Title: CDC123 – Translation initiation factor eIF2 assembly protein, Saccharomyces cerevisiae [Q05791]

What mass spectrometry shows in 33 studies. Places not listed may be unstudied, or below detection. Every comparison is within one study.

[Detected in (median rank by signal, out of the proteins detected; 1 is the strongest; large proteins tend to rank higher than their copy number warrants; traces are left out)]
  cultured cells: #2200 of 3900 (29 studies, middle half 2000 to 2500)

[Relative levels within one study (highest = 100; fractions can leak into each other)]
  fractions of cultured cells: cytosol 100, 6,000 g pellet 17, 12,000 g pellet 17, 1,000 g pellet 15, down to 24,000 g pellet 14

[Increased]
  Saccharomyces cerevisiae chemostat cultures at dilution rate 0.2 per hour | nitrogen limitation (C/N 50) vs carbon limitation | 2× (n=2)
  Saccharomyces cerevisiae chemostat cultures at dilution rate 0.2 per hour | nitrogen limitation (C/N 115) vs carbon limitation | 2.3× (n=2)

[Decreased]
  soluble fraction of Saccharomyces cerevisiae cultures | 46 °C for 30 min vs 25 °C | quantified only in 25 °C (n=3)
  Saccharomyces cerevisiae cells | 42 °C for 60 min vs 25 °C, Hsf1-depleted Msn2/4-deleted cells | 4.5× (n=3)

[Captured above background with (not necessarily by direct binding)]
  anti-GFP pull-downs from Saccharomyces cerevisiae cells expressing GFP or GFP-Sgt1 | GFP-Sgt1 pull-down vs GFP alone, after heat shock at 42 °C for 30 min | 2× (n=4)
  GFP-trap pull-downs from Saccharomyces cerevisiae W303 cells | Mcm4-GFP pull-down vs untagged control, both untreated | 2.8× (n=4)
  GFP-trap pull-downs from Saccharomyces cerevisiae W303 cells | Mcm4-GFP pull-down vs untagged control, both with MMS | 7.6× (n=3)

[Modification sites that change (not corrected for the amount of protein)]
  S354 phosphorylation (Q05791): Saccharomyces cerevisiae cells grown in synthetic dextrose complete medium | rapamycin for 1 h vs untreated, in npr1 deletion cells | 2× lower (n=3)
  S356 phosphorylation (Q05791): Saccharomyces cerevisiae cells grown in synthetic dextrose complete medium | rapamycin for 1 h vs untreated, in npr1 deletion cells | 1.8× lower (n=3)